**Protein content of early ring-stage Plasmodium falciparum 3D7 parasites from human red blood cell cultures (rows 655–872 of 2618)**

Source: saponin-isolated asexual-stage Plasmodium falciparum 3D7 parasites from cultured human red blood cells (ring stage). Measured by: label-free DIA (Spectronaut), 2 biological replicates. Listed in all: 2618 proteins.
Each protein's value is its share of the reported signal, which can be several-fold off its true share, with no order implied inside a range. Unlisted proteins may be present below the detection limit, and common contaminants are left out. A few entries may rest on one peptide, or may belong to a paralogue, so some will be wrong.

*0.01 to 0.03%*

| gene | protein name | organism |
| --- | --- | --- |
| A1BG | Alpha-1B-glycoprotein | Homo sapiens |
| ADD3 | Gamma-adducin | Homo sapiens |
| AKR7A2 | Aflatoxin B1 aldehyde reductase member 2 | Homo sapiens |
| ALDH1A1 | Aldehyde dehydrogenase 1A1 | Homo sapiens |
| APEH | Acylamino-acid-releasing enzyme | Homo sapiens |
| AQP1 | Aquaporin-1 | Homo sapiens |
| ATG3 | Ubiquitin-like-conjugating enzyme ATG3 | Homo sapiens |
| ATP2B1 | Plasma membrane calcium-transporting ATPase 1 | Homo sapiens |
| BPGM | Bisphosphoglycerate mutase | Homo sapiens |
| CALM1/CALM2/CALM3 | Calmodulin-1 | Homo sapiens |
| CANX | Calnexin | Homo sapiens |
| CCT6A | T-complex protein 1 subunit zeta | Homo sapiens |
| CCT7 | T-complex protein 1 subunit eta | Homo sapiens |
| CCT8 | T-complex protein 1 subunit theta | Homo sapiens |
| COL12A1 | Collagen alpha-1(XII) chain | Homo sapiens |
| CSNK1A1 | Casein kinase I isoform alpha | Homo sapiens |
| DDI2 | Protein DDI1 homolog 2 | Homo sapiens |
| EEF2 | Elongation factor 2 | Homo sapiens |
| EIF1AY/EIF1AX | Eukaryotic translation initiation factor 1A, Y-chromosomal | Homo sapiens |
| EIF5A/EIF5AL1/EIF5A2 | Eukaryotic translation initiation factor 5A-1 | Homo sapiens |
| ENDOD1 | Endonuclease domain-containing 1 protein | Homo sapiens |
| ESD | S-formylglutathione hydrolase | Homo sapiens |
| F11R | Junctional adhesion molecule A | Homo sapiens |
| G6PD | Glucose-6-phosphate 1-dehydrogenase | Homo sapiens |
| GMPR | GMP reductase 1 | Homo sapiens |
| GOLT1B | Vesicle transport protein GOT1B | Homo sapiens |
| MTHFD1 | C-1-tetrahydrofolate synthase, cytoplasmic | Homo sapiens |
| NAP1L1 | Nucleosome assembly protein 1-like 1 | Homo sapiens |
| NAPRT | Nicotinate phosphoribosyltransferase | Homo sapiens |
| NRAS | GTPase NRas | Homo sapiens |
| NSF | Vesicle-fusing ATPase | Homo sapiens |
| PCMT1 | Protein-L-isoaspartate(D-aspartate) O-methyltransferase | Homo sapiens |
| PDCD6 | Programmed cell death protein 6 | Homo sapiens |
| PF3D7_0103900 | parasite-infected erythrocyte surface protein | Plasmodium falciparum |
| PF3D7_0109800 | phenylalanine--tRNA ligase alpha subunit | Plasmodium falciparum |
| PF3D7_0205500 | DNA-directed RNA polymerase II 16 kDa subunit, putative | Plasmodium falciparum |
| PF3D7_0212300 | peptide chain release factor subunit 1, putative | Plasmodium falciparum |
| PF3D7_0302200 | cytoadherence linked asexual protein 3.2 | Plasmodium falciparum |
| PF3D7_0310500 | ATP-dependent RNA helicase DHX57, putative | Plasmodium falciparum |
| PF3D7_0320100 | protein transport protein SEC22 | Plasmodium falciparum |
| PF3D7_0320800 | ATP-dependent RNA helicase DDX6 | Plasmodium falciparum |
| PF3D7_0410600 | conserved protein, unknown function | Plasmodium falciparum |
| PF3D7_0413900 | ubiquitin carboxyl-terminal hydrolase 13, putative | Plasmodium falciparum |
| PF3D7_0417500 | memo-like protein | Plasmodium falciparum |
| PF3D7_0505000 | MMS19-like protein, putative | Plasmodium falciparum |
| PF3D7_0505800 | small ubiquitin-related modifier | Plasmodium falciparum |
| PF3D7_0507500 | subtilisin-like protease 1 | Plasmodium falciparum |
| PF3D7_0508000 | 6-cysteine protein | Plasmodium falciparum |
| PF3D7_0513800 | ras-related protein Rab-1A | Plasmodium falciparum |
| PF3D7_0523400 | DnaJ protein, putative | Plasmodium falciparum |
| PF3D7_0526900 | transmembrane emp24 domain-containing protein, putative | Plasmodium falciparum |
| PF3D7_0527500 | Hsc70-interacting protein | Plasmodium falciparum |
| PF3D7_0528100 | AP-1 complex subunit beta, putative | Plasmodium falciparum |
| PF3D7_0529000 | conserved Plasmodium protein, unknown function | Plasmodium falciparum |
| PF3D7_0602100 | ATP-dependent RNA helicase, putative | Plasmodium falciparum |
| PF3D7_0606200 | ubiquitin-conjugating enzyme E2 PEX4, putative | Plasmodium falciparum |
| PF3D7_0616100 | conserved Plasmodium protein, unknown function | Plasmodium falciparum |
| PF3D7_0619000 | conserved protein, unknown function | Plasmodium falciparum |
| PF3D7_0626000 | conserved Plasmodium protein, unknown function | Plasmodium falciparum |
| PF3D7_0627700 | transportin | Plasmodium falciparum |
| PF3D7_0629100 | nicotinate phosphoribosyltransferase, putative | Plasmodium falciparum |
| PF3D7_0710600 | 60S ribosomal protein L34 | Plasmodium falciparum |
| PF3D7_0711000 | AAA family ATPase, CDC48 subfamily | Plasmodium falciparum |
| PF3D7_0713700 | conserved Plasmodium protein, unknown function | Plasmodium falciparum |
| PF3D7_0721100 | conserved protein, unknown function | Plasmodium falciparum |
| PF3D7_0730400 | IMP1-like protein, putative | Plasmodium falciparum |
| PF3D7_0804900 | GTPase-activating protein, putative | Plasmodium falciparum |
| PF3D7_0807300 | ras-related protein Rab-18 | Plasmodium falciparum |
| PF3D7_0808300 | ubiquitin regulatory protein, putative | Plasmodium falciparum |
| PF3D7_0812700 | U1 small nuclear ribonucleoprotein C, putative | Plasmodium falciparum |
| PF3D7_0814900 | superoxide dismutase | Plasmodium falciparum |
| PF3D7_0816600 | chaperone protein ClpB1 | Plasmodium falciparum |
| PF3D7_0823800 | DnaJ protein, putative | Plasmodium falciparum |
| PF3D7_0826500 | ubiquitin conjugation factor E4 B, putative | Plasmodium falciparum |
| PF3D7_0829200 | prohibitin 1, putative | Plasmodium falciparum |
| PF3D7_0829300 | U6 snRNA-associated Sm-like protein LSm8, putative | Plasmodium falciparum |
| PF3D7_0830500 | sporozoite and liver stage tryptophan-rich protein, putative | Plasmodium falciparum |
| PF3D7_0903900 | 60S ribosomal protein L32 | Plasmodium falciparum |
| PF3D7_0904000 | GTPase-activating protein, putative | Plasmodium falciparum |
| PF3D7_0909400 | exoribonuclease, putative | Plasmodium falciparum |
| PF3D7_0916800 | conserved Plasmodium protein, unknown function | Plasmodium falciparum |
| PF3D7_0918900 | gamma-glutamylcysteine synthetase | Plasmodium falciparum |
| PF3D7_0919400 | protein disulfide isomerase | Plasmodium falciparum |
| PF3D7_0920100 | chaperone, putative | Plasmodium falciparum |
| PF3D7_0925700 | histone deacetylase 1 | Plasmodium falciparum |
| PF3D7_0934500 | V-type proton ATPase subunit E, putative | Plasmodium falciparum |
| PF3D7_0936800 | Plasmodium exported protein (PHISTc), unknown function | Plasmodium falciparum |
| PF3D7_1002900 | conserved Plasmodium protein, unknown function | Plasmodium falciparum |
| PF3D7_1007200 | rho GTPase-activating protein, putative | Plasmodium falciparum |
| PF3D7_1008100 | zinc finger protein, putative | Plasmodium falciparum |
| PF3D7_1013300 | conserved Plasmodium protein, unknown function | Plasmodium falciparum |
| PF3D7_1014100 | merozoite surface protein MSA180, putative | Plasmodium falciparum |
| PF3D7_1015200 | cysteine--tRNA ligase | Plasmodium falciparum |
| PF3D7_1015800 | ribonucleoside-diphosphate reductase small chain, putative | Plasmodium falciparum |
| PF3D7_1017100 | rhoptry neck protein 12 | Plasmodium falciparum |
| PF3D7_1017900 | 26S proteasome regulatory subunit p55, putative | Plasmodium falciparum |
| PF3D7_1023900 | chromodomain-helicase-DNA-binding protein 1 homolog, putative | Plasmodium falciparum |
| PF3D7_1030500 | 26S proteasome regulatory subunit RPN9, putative | Plasmodium falciparum |
| PF3D7_1037700 | enhancer of rudimentary homolog, putative | Plasmodium falciparum |
| PF3D7_1104000 | phenylalanine--tRNA ligase beta subunit | Plasmodium falciparum |
| PF3D7_1106200 | conserved Plasmodium protein, unknown function | Plasmodium falciparum |
| PF3D7_1108500 | succinyl-CoA synthetase alpha subunit, putative | Plasmodium falciparum |
| PF3D7_1115800 | conserved Plasmodium protein, unknown function | Plasmodium falciparum |
| PF3D7_1116000 | rhoptry neck protein 4 | Plasmodium falciparum |
| PF3D7_1118500 | nucleolar protein 56, putative | Plasmodium falciparum |
| PF3D7_1121100 | conserved protein, unknown function | Plasmodium falciparum |
| PF3D7_1124900 | 60S ribosomal protein L35, putative | Plasmodium falciparum |
| PF3D7_1125600 | conserved protein, unknown function | Plasmodium falciparum |
| PF3D7_1126900 | small nuclear ribonucleoprotein F, putative | Plasmodium falciparum |
| PF3D7_1127000 | protein phosphatase, putative | Plasmodium falciparum |
| PF3D7_1134800 | coatomer subunit delta | Plasmodium falciparum |
| PF3D7_1136300 | tudor staphylococcal nuclease | Plasmodium falciparum |
| PF3D7_1136900 | subtilisin-like protease 2 | Plasmodium falciparum |
| PF3D7_1137300 | CLPTM1 domain-containing protein, putative | Plasmodium falciparum |
| PF3D7_1138500 | protein phosphatase PPM2 | Plasmodium falciparum |
| PF3D7_1140100 | V-type proton ATPase subunit F, putative | Plasmodium falciparum |
| PF3D7_1142600 | 60S ribosomal protein L35ae, putative | Plasmodium falciparum |
| PF3D7_1143400 | translation initiation factor eIF-1A, putative | Plasmodium falciparum |
| PF3D7_1202200 | mitochondrial phosphate carrier protein | Plasmodium falciparum |
| PF3D7_1203200 | signal recognition particle subunit SRP14 | Plasmodium falciparum |
| PF3D7_1206200 | eukaryotic translation initiation factor 3 subunit C, putative | Plasmodium falciparum |
| PF3D7_1209200 | U6 snRNA-associated Sm-like protein LSm7, putative | Plasmodium falciparum |
| PF3D7_1211400 | heat shock protein DNAJ homologue Pfj4 | Plasmodium falciparum |
| PF3D7_1211600 | lysine-specific histone demethylase 1, putative | Plasmodium falciparum |
| PF3D7_1212700 | eukaryotic translation initiation factor 3 subunit A, putative | Plasmodium falciparum |
| PF3D7_1220900 | heterochromatin protein 1 | Plasmodium falciparum |
| PF3D7_1230400 | ATP-dependent protease subunit ClpQ | Plasmodium falciparum |
| PF3D7_1230700 | protein transport protein SEC13 | Plasmodium falciparum |
| PF3D7_1235700 | ATP synthase subunit beta, mitochondrial | Plasmodium falciparum |
| PF3D7_1239700 | ATP-dependent zinc metalloprotease FTSH 1 | Plasmodium falciparum |
| PF3D7_1242800 | rab specific GDP dissociation inhibitor | Plasmodium falciparum |
| PF3D7_1242900 | mitochondrial import inner membrane translocase subunit TIM13, putative | Plasmodium falciparum |
| PF3D7_1244100 | N-alpha-acetyltransferase 15, NatA auxiliary subunit, putative | Plasmodium falciparum |
| PF3D7_1244600 | ADP-ribosylation factor GTPase-activating protein | Plasmodium falciparum |
| PF3D7_1249100 | conserved protein, unknown function | Plasmodium falciparum |
| PF3D7_1304900 | DNA-directed RNA polymerase II subunit RPB11, putative | Plasmodium falciparum |
| PF3D7_1309100 | 60S ribosomal protein L24, putative | Plasmodium falciparum |
| PF3D7_1309300 | U4/U6 small nuclear ribonucleoprotein PRP3, putative | Plasmodium falciparum |
| PF3D7_1310500 | ER membrane protein complex subunit 7, putative | Plasmodium falciparum |
| PF3D7_1310600 | ras-related protein Rab-5B | Plasmodium falciparum |
| PF3D7_1312600 | 2-oxoisovalerate dehydrogenase subunit alpha, mitochondrial, putative | Plasmodium falciparum |
| PF3D7_1318800 | translocation protein SEC63, putative | Plasmodium falciparum |
| PF3D7_1320000 | golgi protein 1 | Plasmodium falciparum |
| PF3D7_1323700 | glideosome associated protein with multiple membrane spans 1 | Plasmodium falciparum |
| PF3D7_1324700 | SNARE protein, putative | Plasmodium falciparum |
| PF3D7_1329000 | DNA-directed RNA polymerase III subunit RPC1, putative | Plasmodium falciparum |
| PF3D7_1331300 | signal peptidase complex catalytic subunit SEC11 | Plasmodium falciparum |
| PF3D7_1331700 | glutamine--tRNA ligase, putative | Plasmodium falciparum |
| PF3D7_1333400 | conserved protein, unknown function | Plasmodium falciparum |
| PF3D7_1346300 | DNA/RNA-binding protein Alba 2 | Plasmodium falciparum |
| PF3D7_1353600 | ER lumen protein retaining receptor | Plasmodium falciparum |
| PF3D7_1355800 | splicing factor 3B subunit 5, putative | Plasmodium falciparum |
| PF3D7_1359400 | CUGBP Elav-like family member 1 | Plasmodium falciparum |
| PF3D7_1360200 | ER membrane protein complex subunit 3, putative | Plasmodium falciparum |
| PF3D7_1360900 | RNA-binding protein, putative | Plasmodium falciparum |
| PF3D7_1362000 | cytochrome c oxidase subunit ApiCOX24, putative | Plasmodium falciparum |
| PF3D7_1362200 | RuvB-like helicase 3 | Plasmodium falciparum |
| PF3D7_1364800 | DNA-directed RNA polymerases I, II, and III subunit RPABC1, putative | Plasmodium falciparum |
| PF3D7_1368900 | conserved protein, unknown function | Plasmodium falciparum |
| PF3D7_1402200 | cytochrome c oxidase subunit ApiCOX19, putative | Plasmodium falciparum |
| PF3D7_1409800 | CUGBP Elav-like family member 2, putative | Plasmodium falciparum |
| PF3D7_1410200 | CTP synthase | Plasmodium falciparum |
| PF3D7_1414400 | serine/threonine protein phosphatase PP1 | Plasmodium falciparum |
| PF3D7_1414600 | mRNA-capping enzyme subunit alpha | Plasmodium falciparum |
| PF3D7_1415300 | RNA-binding protein Nova-1, putative | Plasmodium falciparum |
| PF3D7_1417500 | H/ACA ribonucleoprotein complex subunit 4, putative | Plasmodium falciparum |
| PF3D7_1418000 | ubiquitin fusion degradation protein 1, putative | Plasmodium falciparum |
| PF3D7_1434800 | mitochondrial acidic protein MAM33, putative | Plasmodium falciparum |
| PF3D7_1437000 | N-acetyltransferase, GNAT family, putative | Plasmodium falciparum |
| PF3D7_1438100 | translocation protein SEC62, putative | Plasmodium falciparum |
| PF3D7_1445100 | histidine--tRNA ligase, putative | Plasmodium falciparum |
| PF3D7_1446600 | centrin-2 | Plasmodium falciparum |
| PF3D7_1455300 | conserved protein, unknown function | Plasmodium falciparum |
| PF3D7_1460600 | inner membrane complex sub-compartment protein 3 | Plasmodium falciparum |
| PF3D7_1465000 | cytochrome c oxidase subunit ApiCOX25, putative | Plasmodium falciparum |
| PF3D7_1466400 | AP2 domain transcription factor AP2-EXP | Plasmodium falciparum |
| PF3D7_1474600 | vacuole membrane protein 1, putative | Plasmodium falciparum |
| PF3D7_1476300 | Plasmodium exported protein (PHISTb), unknown function | Plasmodium falciparum |
| PGK1 | Phosphoglycerate kinase 1 | Homo sapiens |
| PKLR | Pyruvate kinase PKLR | Homo sapiens |
| PLEKHA8 | Pleckstrin homology domain-containing family A member 8 | Homo sapiens |
| PPIA | Peptidyl-prolyl cis-trans isomerase A | Homo sapiens |
| PRKAR1A | cAMP-dependent protein kinase type I-alpha regulatory subunit | Homo sapiens |
| PSMC3 | 26S proteasome regulatory subunit 6A | Homo sapiens |
| PSMC4 | 26S proteasome regulatory subunit 6B | Homo sapiens |
| PSME2 | Proteasome activator complex subunit 2 | Homo sapiens |
| RAB21 | Ras-related protein Rab-21 | Homo sapiens |
| RAB39A | Ras-related protein Rab-39A | Homo sapiens |
| RAB8A | Ras-related protein Rab-8A | Homo sapiens |
| SKP1 | S-phase kinase-associated protein 1 | Homo sapiens |
| STX7 | Syntaxin-7 | Homo sapiens |
| TCP1 | T-complex protein 1 subunit alpha | Homo sapiens |
| VCL | Vinculin | Homo sapiens |
| VCP | Transitional endoplasmic reticulum ATPase | Homo sapiens |

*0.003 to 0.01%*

| gene name | description | organism |
| --- | --- | --- |
| GSTP1 | Glutathione S-transferase P | Homo sapiens |
| OLA1 | Obg-like ATPase 1 | Homo sapiens |
| PDCD6IP | Programmed cell death 6-interacting protein | Homo sapiens |
| PF3D7_0106100 | V-type proton ATPase subunit C, putative | Plasmodium falciparum |
| PF3D7_0215400 | conserved Plasmodium protein, unknown function | Plasmodium falciparum |
| PF3D7_0218500 | small nuclear ribonucleoprotein Sm D2, putative | Plasmodium falciparum |
| PF3D7_0310600 | eukaryotic translation initiation factor 3 subunit K, putative, unspecified product | Plasmodium falciparum |
| PF3D7_0525800 | inner membrane complex protein 1g, putative | Plasmodium falciparum |
| PF3D7_0527000 | DNA replication licensing factor MCM3, putative | Plasmodium falciparum |
| PF3D7_0811600 | conserved protein, unknown function | Plasmodium falciparum |
| PF3D7_0822300 | small nuclear ribonucleoprotein G, putative | Plasmodium falciparum |
| PF3D7_0923800 | thioredoxin reductase | Plasmodium falciparum |
| PF3D7_0935900 | ring-exported protein 1 | Plasmodium falciparum |
| PF3D7_0936000 | ring-exported protein 2 | Plasmodium falciparum |
| PF3D7_1014600 | transcriptional coactivator ADA2 | Plasmodium falciparum |
| PF3D7_1022400 | serine/arginine-rich splicing factor 4 | Plasmodium falciparum |
| PF3D7_1329500 | conserved protein, unknown function | Plasmodium falciparum |
| PF3D7_1344300 | zinc finger protein, putative | Plasmodium falciparum |
| PF3D7_1438600 | conserved protein, unknown function | Plasmodium falciparum |
| PF3D7_1457000 | signal peptide peptidase | Plasmodium falciparum |
| PSMD11 | 26S proteasome non-ATPase regulatory subunit 11 | Homo sapiens |
| PSMD2 | 26S proteasome non-ATPase regulatory subunit 2 | Homo sapiens |
| RAB3GAP2 | Rab3 GTPase-activating protein non-catalytic subunit | Homo sapiens |
| UBAC1 | Ubiquitin-associated domain-containing protein 1 | Homo sapiens |